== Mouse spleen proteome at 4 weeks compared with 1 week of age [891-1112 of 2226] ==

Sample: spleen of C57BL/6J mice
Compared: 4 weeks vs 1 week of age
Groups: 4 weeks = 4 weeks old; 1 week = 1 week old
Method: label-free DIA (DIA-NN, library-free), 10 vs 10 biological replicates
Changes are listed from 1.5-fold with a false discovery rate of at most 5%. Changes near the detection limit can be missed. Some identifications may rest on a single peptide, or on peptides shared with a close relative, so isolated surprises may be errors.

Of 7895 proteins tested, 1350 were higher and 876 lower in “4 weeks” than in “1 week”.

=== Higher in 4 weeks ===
{"Gene": "Cyp2d22", "Accession": "Q9JKY7", "Fold change": "2.4×", "Same direction in": "10/10"}
{"Gene": "Mob3a", "Accession": "Q8BSU7", "Fold change": "2.4×", "Same direction in": "10/10"}
{"Gene": "Abat", "Accession": "P61922", "Fold change": "2.4×", "Same direction in": "10/10"}
{"Gene": "Dock8", "Accession": "Q8C147", "Fold change": "2.4×", "Same direction in": "10/10"}
{"Gene": "Arhgap25", "Accession": "Q8BYW1", "Fold change": "2.4×", "Same direction in": "10/10"}
{"Gene": "Gm2a", "Accession": "Q60648", "Fold change": "2.4×", "Same direction in": "10/10"}
{"Gene": "Clec1b", "Accession": "Q9JL99", "Fold change": "2.4×", "Same direction in": "10/10"}
{"Gene": "Tomm40l", "Accession": "Q9CZR3", "Fold change": "2.4×", "Same direction in": "8/8"}
{"Gene": "Gsn", "Accession": "P13020", "Fold change": "2.4×", "Same direction in": "10/10"}
{"Gene": "Igkv4-57", "Accession": "A0A0A6YYE7", "Fold change": "2.3×", "Same direction in": "10/10"}
{"Gene": "Tmppe", "Accession": "D3Z286", "Fold change": "2.3×", "Same direction in": "10/10"}
{"Gene": "Crip1", "Accession": "P63254", "Fold change": "2.3×", "Same direction in": "10/10"}
{"Gene": "Trim36", "Accession": "Q80WG7", "Fold change": "2.3×", "Same direction in": "10/10"}
{"Gene": "Cbx8", "Accession": "Q9QXV1", "Fold change": "2.3×", "Same direction in": "6/6"}
{"Gene": "Cds2", "Accession": "Q99L43", "Fold change": "2.3×", "Same direction in": "10/10"}
{"Gene": "Arpc1b", "Accession": "Q9WV32", "Fold change": "2.3×", "Same direction in": "10/10"}
{"Gene": "Tcf7", "Accession": "Q00417", "Fold change": "2.3×", "Same direction in": "10/10"}
{"Gene": "Mecp2", "Accession": "Q9Z2D6", "Fold change": "2.3×", "Same direction in": "10/10"}
{"Gene": "Evi2b", "Accession": "Q8VD58", "Fold change": "2.3×", "Same direction in": "10/10"}
{"Gene": "Pfkp", "Accession": "Q9WUA3", "Fold change": "2.3×", "Same direction in": "10/10"}
{"Gene": "Serpina1b", "Accession": "P22599", "Fold change": "2.3×", "Same direction in": "10/10"}
{"Gene": "Tpd52", "Accession": "Q62393", "Fold change": "2.3×", "Same direction in": "10/10"}
{"Gene": "Stat2", "Accession": "Q9WVL2", "Fold change": "2.3×", "Same direction in": "10/10"}
{"Gene": "Aldh1l1", "Accession": "Q8R0Y6", "Fold change": "2.3×", "Same direction in": "10/10"}
{"Gene": "Pla2g15", "Accession": "Q8VEB4", "Fold change": "2.3×", "Same direction in": "10/10"}
{"Gene": "Il2rg", "Accession": "P34902", "Fold change": "2.3×", "Same direction in": "10/10"}
{"Gene": "Blnk", "Accession": "Q9QUN3", "Fold change": "2.3×", "Same direction in": "10/10"}
{"Gene": "Pip4k2a", "Accession": "O70172", "Fold change": "2.3×", "Same direction in": "10/10"}
{"Gene": "Ear1", "Accession": "P97426", "Fold change": "2.3×", "Same direction in": "10/10"}
{"Gene": "Frk", "Accession": "Q922K9", "Fold change": "2.3×", "Same direction in": "10/10"}
{"Gene": "Ankrd44", "Accession": "B2RXR6", "Fold change": "2.3×", "Same direction in": "10/10"}
{"Gene": "Nfkbia", "Accession": "Q9Z1E3", "Fold change": "2.3×", "Same direction in": "10/10"}
{"Gene": "Afm", "Accession": "O89020", "Fold change": "2.3×", "Same direction in": "9/9"}
{"Gene": "F9", "Accession": "P16294", "Fold change": "2.3×", "Same direction in": "7/7"}
{"Gene": "Dock11", "Accession": "A2AF47", "Fold change": "2.3×", "Same direction in": "10/10"}
{"Gene": "Nsd1", "Accession": "O88491", "Fold change": "2.3×", "Same direction in": "3/3"}
{"Gene": "Serpinb1a", "Accession": "Q9D154", "Fold change": "2.3×", "Same direction in": "10/10"}
{"Gene": "Filip1l", "Accession": "Q6P6L0", "Fold change": "2.3×", "Same direction in": "10/10"}
{"Gene": "Dpp7", "Accession": "Q9ET22", "Fold change": "2.3×", "Same direction in": "10/10"}
{"Gene": "Arhgap45", "Accession": "Q3TBD2", "Fold change": "2.3×", "Same direction in": "10/10"}
{"Gene": "Tgm1", "Accession": "Q9JLF6", "Fold change": "2.3×", "Same direction in": "10/10"}
{"Gene": "Aoc3", "Accession": "O70423", "Fold change": "2.3×", "Same direction in": "10/10"}
{"Gene": "Stk10", "Accession": "O55098", "Fold change": "2.3×", "Same direction in": "10/10"}
{"Gene": "Ipcef1", "Accession": "Q5DU31", "Fold change": "2.3×", "Same direction in": "10/10"}
{"Gene": "Fnbp1", "Accession": "Q80TY0", "Fold change": "2.3×", "Same direction in": "10/10"}
{"Gene": "Fah", "Accession": "P35505", "Fold change": "2.3×", "Same direction in": "10/10"}
{"Gene": "Cyrib", "Accession": "Q921M7", "Fold change": "2.3×", "Same direction in": "10/10"}
{"Gene": "Skap1", "Accession": "Q3UUV5", "Fold change": "2.3×", "Same direction in": "10/10"}
{"Gene": "Cr2", "Accession": "P19070", "Fold change": "2.3×", "Same direction in": "10/10"}
{"Gene": "Dennd4b", "Accession": "Q3U1Y4", "Fold change": "2.3×", "Same direction in": "10/10"}
{"Gene": "Tmcc3", "Accession": "Q8R310", "Fold change": "2.3×", "Same direction in": "10/10"}
{"Gene": "Enpp1", "Accession": "P06802", "Fold change": "2.3×", "Same direction in": "10/10"}
{"Gene": "Zhx2", "Accession": "Q8C0C0", "Fold change": "2.3×", "Same direction in": "10/10"}
{"Gene": "Cdc42se2", "Accession": "Q8BGH7", "Fold change": "2.3×", "Same direction in": "10/10"}
{"Gene": "Afg1l", "Accession": "Q3V384", "Fold change": "2.3×", "Same direction in": "8/8"}
{"Gene": "Siglec10", "Accession": "Q80ZE3", "Fold change": "2.3×", "Same direction in": "10/10"}
{"Gene": "Igkv8-30", "Accession": "A0A140T8M3", "Fold change": "2.3×", "Same direction in": "10/10"}
{"Gene": "Sytl4", "Accession": "Q9R0Q1", "Fold change": "2.3×", "Same direction in": "10/10"}
{"Gene": "Tppp3", "Accession": "Q9CRB6", "Fold change": "2.3×", "Same direction in": "10/10"}
{"Gene": "Plek", "Accession": "Q9JHK5", "Fold change": "2.3×", "Same direction in": "10/10"}
{"Gene": "Mbl2", "Accession": "P41317", "Fold change": "2.2×", "Same direction in": "10/10"}
{"Gene": "Nfkb1", "Accession": "P25799", "Fold change": "2.2×", "Same direction in": "10/10"}
{"Gene": "Icam1", "Accession": "P13597", "Fold change": "2.2×", "Same direction in": "10/10"}
{"Gene": "Fgd2", "Accession": "Q8BY35", "Fold change": "2.2×", "Same direction in": "10/10"}
{"Gene": "Aldh1b1", "Accession": "Q9CZS1", "Fold change": "2.2×", "Same direction in": "10/10"}
{"Gene": "Itgb1bp1", "Accession": "O35671", "Fold change": "2.2×", "Same direction in": "6/6"}
{"Gene": "Ero1b", "Accession": "Q8R2E9", "Fold change": "2.2×", "Same direction in": "10/10"}
{"Gene": "Ttpal", "Accession": "Q9D3D0", "Fold change": "2.2×", "Same direction in": "10/10"}
{"Gene": "Sigirr", "Accession": "Q9JLZ8", "Fold change": "2.2×", "Same direction in": "10/10"}
{"Gene": "Cap1", "Accession": "P40124", "Fold change": "2.2×", "Same direction in": "10/10"}
{"Gene": "Atp2a3", "Accession": "Q64518", "Fold change": "2.2×", "Same direction in": "10/10"}
{"Gene": "Prss34", "Accession": "Q80UR4", "Fold change": "2.2×", "Same direction in": "10/10"}
{"Gene": "Csrp3", "Accession": "P50462", "Fold change": "2.2×", "Same direction in": "4/4"}
{"Gene": "Plekho1", "Accession": "Q9JIY0", "Fold change": "2.2×", "Same direction in": "10/10"}
{"Gene": "Dhx58", "Accession": "Q99J87", "Fold change": "2.2×", "Same direction in": "10/10"}
{"Gene": "Cept1", "Accession": "Q8BGS7", "Fold change": "2.2×", "Same direction in": "10/10"}
{"Gene": "H2-Q10", "Accession": "P01898", "Fold change": "2.2×", "Same direction in": "10/10"}
{"Gene": "Unc93b1", "Accession": "Q8VCW4", "Fold change": "2.2×", "Same direction in": "10/10"}
{"Gene": "Slamf1", "Accession": "Q9QUM4", "Fold change": "2.2×", "Same direction in": "10/10"}
{"Gene": "Cdyl2", "Accession": "Q9D5D8", "Fold change": "2.2×", "Same direction in": "8/8"}
{"Gene": "Lyn", "Accession": "P25911", "Fold change": "2.2×", "Same direction in": "10/10"}
{"Gene": "Ptprj", "Accession": "Q64455", "Fold change": "2.2×", "Same direction in": "10/10"}
{"Gene": "Tmem123", "Accession": "Q91Z22", "Fold change": "2.2×", "Same direction in": "10/10"}
{"Gene": "Mapk11", "Accession": "Q9WUI1", "Fold change": "2.2×", "Same direction in": "10/10"}
{"Gene": "Cybb", "Accession": "Q61093", "Fold change": "2.2×", "Same direction in": "10/10"}
{"Gene": "Thnsl2", "Accession": "Q80W22", "Fold change": "2.2×", "Same direction in": "10/10"}
{"Gene": "Ccm2", "Accession": "Q8K2Y9", "Fold change": "2.2×", "Same direction in": "10/10"}
{"Gene": "Runx3", "Accession": "Q64131", "Fold change": "2.2×", "Same direction in": "10/10"}
{"Gene": "Aif1", "Accession": "O70200", "Fold change": "2.2×", "Same direction in": "10/10"}
{"Gene": "Hip1r", "Accession": "Q9JKY5", "Fold change": "2.2×", "Same direction in": "10/10"}
{"Gene": "Macroh2a1", "Accession": "Q9QZQ8", "Fold change": "2.2×", "Same direction in": "10/10"}
{"Gene": "Ighv10-3", "Accession": "A0A075B5T6", "Fold change": "2.2×", "Same direction in": "10/10"}
{"Gene": "Tlr2", "Accession": "Q9QUN7", "Fold change": "2.2×", "Same direction in": "10/10"}
{"Gene": "Csk", "Accession": "P41241", "Fold change": "2.2×", "Same direction in": "10/10"}
{"Gene": "Fcer1g", "Accession": "P20491", "Fold change": "2.2×", "Same direction in": "10/10"}
{"Gene": "Pptc7", "Accession": "Q6NVE9", "Fold change": "2.2×", "Same direction in": "10/10"}
{"Gene": "Dock5", "Accession": "B2RY04", "Fold change": "2.2×", "Same direction in": "10/10"}
{"Gene": "Plekhh2", "Accession": "Q8C115", "Fold change": "2.2×", "Same direction in": "10/10"}
{"Gene": "Arhgap17", "Accession": "Q3UIA2", "Fold change": "2.2×", "Same direction in": "10/10"}
{"Gene": "Msrb1", "Accession": "Q9JLC3", "Fold change": "2.2×", "Same direction in": "9/9"}
{"Gene": "Dag1", "Accession": "Q62165", "Fold change": "2.2×", "Same direction in": "10/10"}
{"Gene": "Trit1", "Accession": "Q80UN9", "Fold change": "2.2×", "Same direction in": "6/6"}
{"Gene": "Ago1", "Accession": "Q8CJG1", "Fold change": "2.2×", "Same direction in": "10/10"}
{"Gene": "Mettl7a1", "Accession": "Q8C6B0", "Fold change": "2.2×", "Same direction in": "10/10"}
{"Gene": "Arhgef6", "Accession": "Q8K4I3", "Fold change": "2.2×", "Same direction in": "10/10"}
{"Gene": "Ifi30", "Accession": "Q9ESY9", "Fold change": "2.2×", "Same direction in": "10/10"}
{"Gene": "Ear2", "Accession": "P97425", "Fold change": "2.2×", "Same direction in": "10/10"}
{"Gene": "Bbs1", "Accession": "Q3V3N7", "Fold change": "2.2×", "Same direction in": "10/10"}
{"Gene": "Anxa4", "Accession": "P97429", "Fold change": "2.2×", "Same direction in": "10/10"}
{"Gene": "Selenoh", "Accession": "Q3UQA7", "Fold change": "2.2×", "Same direction in": "10/10"}
{"Gene": "Ppp1r12b", "Accession": "Q8BG95", "Fold change": "2.2×", "Same direction in": "10/10"}

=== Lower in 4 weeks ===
{"Gene name": "Rpa1", "Protein id": "Q8VEE4", "Fold change": "1.9×", "Same direction in": "10/10"}
{"Gene name": "Dnph1", "Protein id": "Q80VJ3", "Fold change": "1.9×", "Same direction in": "10/10"}
{"Gene name": "Isg20", "Protein id": "Q9JL16", "Fold change": "1.9×", "Same direction in": "10/10"}
{"Gene name": "Cox20", "Protein id": "Q9D7J4", "Fold change": "1.9×", "Same direction in": "10/10"}
{"Gene name": "Znf609", "Protein id": "Q8BZ47", "Fold change": "1.9×", "Same direction in": "4/5"}
{"Gene name": "Cip2a", "Protein id": "Q8BWY9", "Fold change": "1.9×", "Same direction in": "10/10"}
{"Gene name": "2700097O09Rik", "Protein id": "Q6PGK3", "Fold change": "1.8×", "Same direction in": "4/5"}
{"Gene name": "Cd59a", "Protein id": "O55186", "Fold change": "1.8×", "Same direction in": "6/6"}
{"Gene name": "Shcbp1", "Protein id": "Q9Z179", "Fold change": "1.8×", "Same direction in": "10/10"}
{"Gene name": "Haus1", "Protein id": "Q8BHX1", "Fold change": "1.8×", "Same direction in": "8/8"}
{"Gene name": "Gins2", "Protein id": "Q9D600", "Fold change": "1.8×", "Same direction in": "10/10"}
{"Gene name": "Ing2", "Protein id": "Q9ESK4", "Fold change": "1.8×", "Same direction in": "8/8"}
{"Gene name": "Sdsl", "Protein id": "Q8R238", "Fold change": "1.8×", "Same direction in": "10/10"}
{"Gene name": "Rnaseh2b", "Protein id": "Q80ZV0", "Fold change": "1.8×", "Same direction in": "10/10"}
{"Gene name": "Slc43a1", "Protein id": "Q8BSM7", "Fold change": "1.8×", "Same direction in": "10/10"}
{"Gene name": "Cenpu", "Protein id": "Q8C4M7", "Fold change": "1.8×", "Same direction in": "10/10"}
{"Gene name": "Cbx5", "Protein id": "Q61686", "Fold change": "1.8×", "Same direction in": "10/10"}
{"Gene name": "Trim58", "Protein id": "Q5NCC9", "Fold change": "1.8×", "Same direction in": "10/10"}
{"Gene name": "Tars3", "Protein id": "Q8BLY2", "Fold change": "1.8×", "Same direction in": "10/10"}
{"Gene name": "Fam210b", "Protein id": "Q9D8B6", "Fold change": "1.8×", "Same direction in": "10/10"}
{"Gene name": "Atp2b4", "Protein id": "Q6Q477", "Fold change": "1.8×", "Same direction in": "10/10"}
{"Gene name": "Hspbp1", "Protein id": "Q99P31", "Fold change": "1.8×", "Same direction in": "10/10"}
{"Gene name": "Trip13", "Protein id": "Q3UA06", "Fold change": "1.8×", "Same direction in": "10/10"}
{"Gene name": "Ndufa4l2", "Protein id": "Q4FZG9", "Fold change": "1.8×", "Same direction in": "3/3"}
{"Gene name": "Tmem164", "Protein id": "Q6PHN7", "Fold change": "1.8×", "Same direction in": "10/10"}
{"Gene name": "Fen1", "Protein id": "P39749", "Fold change": "1.8×", "Same direction in": "10/10"}
{"Gene name": "Zng1", "Protein id": "Q8VEH6", "Fold change": "1.8×", "Same direction in": "10/10"}
{"Gene name": "Gab1", "Protein id": "Q9QYY0", "Fold change": "1.8×", "Same direction in": "10/10"}
{"Gene name": "Otub2", "Protein id": "Q9CQX0", "Fold change": "1.8×", "Same direction in": "10/10"}
{"Gene name": "Orc3", "Protein id": "Q9JK30", "Fold change": "1.8×", "Same direction in": "10/10"}
{"Gene name": "Minpp1", "Protein id": "Q9Z2L6", "Fold change": "1.8×", "Same direction in": "10/10"}
{"Gene name": "Fam89b", "Protein id": "Q9QUI1", "Fold change": "1.8×", "Same direction in": "6/6"}
{"Gene name": "Ercc6l", "Protein id": "Q8BHK9", "Fold change": "1.8×", "Same direction in": "10/10"}
{"Gene name": "Ubap2", "Protein id": "Q91VX2", "Fold change": "1.8×", "Same direction in": "10/10"}
{"Gene name": "Sh2d4a", "Protein id": "Q9D7V1", "Fold change": "1.8×", "Same direction in": "10/10"}
{"Gene name": "Aars1", "Protein id": "Q8BGQ7", "Fold change": "1.8×", "Same direction in": "10/10"}
{"Gene name": "Rbm38", "Protein id": "Q62176", "Fold change": "1.8×", "Same direction in": "10/10"}
{"Gene name": "Prim2", "Protein id": "P33610", "Fold change": "1.8×", "Same direction in": "10/10"}
{"Gene name": "Trim59", "Protein id": "Q922Y2", "Fold change": "1.8×", "Same direction in": "10/10"}
{"Gene name": "Map4k5", "Protein id": "Q8BPM2", "Fold change": "1.8×", "Same direction in": "9/10"}
{"Gene name": "Tf", "Protein id": "Q921I1", "Fold change": "1.8×", "Same direction in": "10/10"}
{"Gene name": "Cenpn", "Protein id": "Q9CZW2", "Fold change": "1.8×", "Same direction in": "5/5"}
{"Gene name": "Svbp", "Protein id": "Q99LQ4", "Fold change": "1.8×", "Same direction in": "9/9"}
{"Gene name": "Mgst3", "Protein id": "Q9CPU4", "Fold change": "1.8×", "Same direction in": "10/10"}
{"Gene name": "Cul7", "Protein id": "Q8VE73", "Fold change": "1.8×", "Same direction in": "9/9"}
{"Gene name": "Arhgef40", "Protein id": "Q3UPH7", "Fold change": "1.8×", "Same direction in": "10/10"}
{"Gene name": "Morf4l2", "Protein id": "Q9R0Q4", "Fold change": "1.8×", "Same direction in": "10/10"}
{"Gene name": "Txndc9", "Protein id": "Q9CQ79", "Fold change": "1.8×", "Same direction in": "10/10"}
{"Gene name": "Cebpzos", "Protein id": "Q8BTE5", "Fold change": "1.8×", "Same direction in": "10/10"}
{"Gene name": "Tm7sf3", "Protein id": "Q9CRG1", "Fold change": "1.8×", "Same direction in": "10/10"}
{"Gene name": "Ssbp3", "Protein id": "Q9D032", "Fold change": "1.8×", "Same direction in": "3/3"}
{"Gene name": "Ptgfrn", "Protein id": "Q9WV91", "Fold change": "1.8×", "Same direction in": "8/8"}
{"Gene name": "Jmjd8", "Protein id": "Q3TA59", "Fold change": "1.8×", "Same direction in": "2/2"}
{"Gene name": "Btn1a1", "Protein id": "Q62556", "Fold change": "1.8×", "Same direction in": "6/6"}
{"Gene name": "Colec12", "Protein id": "Q8K4Q8", "Fold change": "1.8×", "Same direction in": "10/10"}
{"Gene name": "Usp32", "Protein id": "F8VPZ3", "Fold change": "1.8×", "Same direction in": "9/10"}
{"Gene name": "Hmg20b", "Protein id": "Q9Z104", "Fold change": "1.8×", "Same direction in": "10/10"}
{"Gene name": "Dsn1", "Protein id": "Q9CYC5", "Fold change": "1.8×", "Same direction in": "10/10"}
{"Gene name": "Nedd4", "Protein id": "P46935", "Fold change": "1.8×", "Same direction in": "10/10"}
{"Gene name": "Plod1", "Protein id": "Q9R0E2", "Fold change": "1.8×", "Same direction in": "10/10"}
{"Gene name": "Gse1", "Protein id": "Q3U3C9", "Fold change": "1.8×", "Same direction in": "10/10"}
{"Gene name": "Rfc2", "Protein id": "Q9WUK4", "Fold change": "1.8×", "Same direction in": "10/10"}
{"Gene name": "Itga4", "Protein id": "Q00651", "Fold change": "1.8×", "Same direction in": "10/10"}
{"Gene name": "Smox", "Protein id": "Q99K82", "Fold change": "1.8×", "Same direction in": "9/9"}
{"Gene name": "Nenf", "Protein id": "Q9CQ45", "Fold change": "1.8×", "Same direction in": "10/10"}
{"Gene name": "Rfesd", "Protein id": "Q8K2P6", "Fold change": "1.8×", "Same direction in": "10/10"}
{"Gene name": "Apoc4", "Protein id": "Q61268", "Fold change": "1.8×", "Same direction in": "8/9"}
{"Gene name": "Nes", "Protein id": "Q6P5H2", "Fold change": "1.8×", "Same direction in": "10/10"}
{"Gene name": "Apoc2", "Protein id": "Q05020", "Fold change": "1.8×", "Same direction in": "5/5"}
{"Gene name": "Optn", "Protein id": "Q8K3K8", "Fold change": "1.8×", "Same direction in": "10/10"}
{"Gene name": "Svip", "Protein id": "Q3UZP4", "Fold change": "1.8×", "Same direction in": "10/10"}
{"Gene name": "Mylk3", "Protein id": "Q3UIZ8", "Fold change": "1.8×", "Same direction in": "10/10"}
{"Gene name": "Cit", "Protein id": "P49025", "Fold change": "1.8×", "Same direction in": "10/10"}
{"Gene name": "Insr", "Protein id": "P15208", "Fold change": "1.8×", "Same direction in": "10/10"}
{"Gene name": "Rgs12", "Protein id": "Q8CGE9", "Fold change": "1.8×", "Same direction in": "10/10"}
{"Gene name": "Nufip2", "Protein id": "Q5F2E7", "Fold change": "1.8×", "Same direction in": "10/10"}
{"Gene name": "Ermap", "Protein id": "Q9JLN5", "Fold change": "1.8×", "Same direction in": "10/10"}
{"Gene name": "Clca3a1", "Protein id": "Q9QX15", "Fold change": "1.8×", "Same direction in": "10/10"}
{"Gene name": "Gfm1", "Protein id": "Q8K0D5", "Fold change": "1.8×", "Same direction in": "10/10"}
{"Gene name": "Ankrd12", "Protein id": "G5E893", "Fold change": "1.8×", "Same direction in": "2/2"}
{"Gene name": "Bend3", "Protein id": "Q6PAL0", "Fold change": "1.8×", "Same direction in": "7/7"}
{"Gene name": "Fahd1", "Protein id": "Q8R0F8", "Fold change": "1.8×", "Same direction in": "9/10"}
{"Gene name": "Smurf1", "Protein id": "Q9CUN6", "Fold change": "1.8×", "Same direction in": "9/9"}
{"Gene name": "Pde4d", "Protein id": "Q01063", "Fold change": "1.8×", "Same direction in": "10/10"}
{"Gene name": "Ift140", "Protein id": "E9PY46", "Fold change": "1.8×", "Same direction in": "10/10"}
{"Gene name": "Grsf1", "Protein id": "Q8C5Q4", "Fold change": "1.8×", "Same direction in": "10/10"}
{"Gene name": "Rfc5", "Protein id": "Q9D0F6", "Fold change": "1.8×", "Same direction in": "10/10"}
{"Gene name": "Cenpp", "Protein id": "Q9CZ92", "Fold change": "1.8×", "Same direction in": "10/10"}
{"Gene name": "Rb1", "Protein id": "P13405", "Fold change": "1.8×", "Same direction in": "10/10"}
{"Gene name": "Sdcbp", "Protein id": "O08992", "Fold change": "1.8×", "Same direction in": "10/10"}
{"Gene name": "Chtf18", "Protein id": "Q8BIW9", "Fold change": "1.8×", "Same direction in": "10/10"}
{"Gene name": "Nob1", "Protein id": "Q8BW10", "Fold change": "1.8×", "Same direction in": "10/10"}
{"Gene name": "Atp5if1", "Protein id": "O35143", "Fold change": "1.8×", "Same direction in": "10/10"}
{"Gene name": "Enpep", "Protein id": "P16406", "Fold change": "1.8×", "Same direction in": "10/10"}
{"Gene name": "Marchf8", "Protein id": "Q9DBD2", "Fold change": "1.8×", "Same direction in": "3/3"}
{"Gene name": "Dab2", "Protein id": "P98078", "Fold change": "1.8×", "Same direction in": "10/10"}
{"Gene name": "Eri1", "Protein id": "Q7TMF2", "Fold change": "1.8×", "Same direction in": "10/10"}
{"Gene name": "Poglut2", "Protein id": "Q9JHP7", "Fold change": "1.7×", "Same direction in": "10/10"}
{"Gene name": "Rpl22l1", "Protein id": "Q9D7S7", "Fold change": "1.7×", "Same direction in": "10/10"}
{"Gene name": "Slc25a37", "Protein id": "Q920G8", "Fold change": "1.7×", "Same direction in": "9/10"}
{"Gene name": "Abcb6", "Protein id": "Q9DC29", "Fold change": "1.7×", "Same direction in": "10/10"}
{"Gene name": "Ankrd52", "Protein id": "Q8BTI7", "Fold change": "1.7×", "Same direction in": "9/9"}
{"Gene name": "Psmf1", "Protein id": "Q8BHL8", "Fold change": "1.7×", "Same direction in": "10/10"}
{"Gene name": "Osbpl1a", "Protein id": "Q91XL9", "Fold change": "1.7×", "Same direction in": "10/10"}
{"Gene name": "Rab4a", "Protein id": "P56371", "Fold change": "1.7×", "Same direction in": "10/10"}
{"Gene name": "Fstl1", "Protein id": "Q62356", "Fold change": "1.7×", "Same direction in": "8/8"}
{"Gene name": "Rpa3", "Protein id": "Q9CQ71", "Fold change": "1.7×", "Same direction in": "10/10"}
{"Gene name": "Wapl", "Protein id": "Q65Z40", "Fold change": "1.7×", "Same direction in": "10/10"}
{"Gene name": "Pnp2", "Protein id": "Q9D8C9", "Fold change": "1.7×", "Same direction in": "10/10"}
{"Gene name": "Mocs1", "Protein id": "Q5RKZ7", "Fold change": "1.7×", "Same direction in": "10/10"}
{"Gene name": "Zw10", "Protein id": "O54692", "Fold change": "1.7×", "Same direction in": "10/10"}